Toxoplasma gondii family A protein (TGGT1_278370), Toxoplasma gondii

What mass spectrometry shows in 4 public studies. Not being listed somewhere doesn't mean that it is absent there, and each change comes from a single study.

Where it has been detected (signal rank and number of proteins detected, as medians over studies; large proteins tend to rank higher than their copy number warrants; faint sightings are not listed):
• cultured cells: no. 1700 of 2600 (1 study)
• tachyzoites: no. 2400 of 5300 (1 study)

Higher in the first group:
• extracellular RH ΔKu80 Toxoplasma gondii tachyzoites harvested from human foreskin fibroblast cultures | RON13 knock-down vs parental ΔKu80 strain | 1.7x (n=4)
• Toxoplasma gondii GT1 tachyzoites purified from infected human foreskin fibroblast cultures | iron depletion (deferoxamine) vs control | 1.6x (n=3)
• Toxoplasma gondii tachyzoites (RH dKU80 background) complemented with TgPRO, grown in human fibroblasts and isolated | 1% oxygen vs 21% oxygen, in parasites with wild-type TgPRO | 1.8x (n=3)
• Toxoplasma gondii tachyzoites (RH dKU80 background) complemented with TgPRO, grown in human fibroblasts and isolated | 1% oxygen vs 21% oxygen, in parasites with RNA-binding-deficient TgPRO mutant | 1.4x (n=3)